Title: PDCD6 (PDCD6 protein) in Bos taurus [Q1LZ81]

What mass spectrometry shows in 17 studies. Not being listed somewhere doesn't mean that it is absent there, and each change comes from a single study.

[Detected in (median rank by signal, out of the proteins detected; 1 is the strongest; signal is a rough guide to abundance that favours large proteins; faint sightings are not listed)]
- sperm  no. 570 of 1700 (3 studies, 570 to 1200)
- submandibular gland  no. 840 of 3100 (1 study)
- embryo  no. 840 of 1700 (1 study)
- 4-6 cell embryo  no. 830 of 1600 (1 study)
- 8-12 cell embryo  no. 830 of 1600 (1 study)
- rumen epithelium  no. 1200 of 3000 (1 study)
- cerebral cortex  no. 800 of 1200 (1 study)
- anterior pituitary  no. 1500 of 3800 (1 study)
- milk somatic cells  no. 950 of 1500 (1 study)
- MDBK cells  no. 1400 of 3100 (1 study)
- corpus luteum  no. 1000 of 1700 (1 study)
- MDBK cells (Bos taurus with Caprine alphaherpesvirus 1)  no. 1500 of 3100 (1 study)
- granulosa cells  no. 1800 of 4100 (1 study)
- blastocyst  no. 1300 of 2000 (1 study)
- kidney  no. 2300 of 5200 (1 study)
- testis  no. 2100 of 4400 (1 study)
- arcuate nucleus  no. 2400 of 4300 (1 study)

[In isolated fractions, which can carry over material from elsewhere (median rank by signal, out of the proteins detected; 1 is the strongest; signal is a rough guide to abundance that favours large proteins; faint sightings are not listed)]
- ovarian medulla, decellularized extracellular matrix  no. 430 of 2200 (1 study)
- ovarian cortex, decellularized extracellular matrix  no. 460 of 1900 (1 study)

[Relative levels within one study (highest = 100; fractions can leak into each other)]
- ovarian medulla decellularized extracellular matrix 100, ovarian cortex decellularized extracellular matrix 86, oviduct decellularized extracellular matrix 50, endometrium decellularized extracellular matrix 46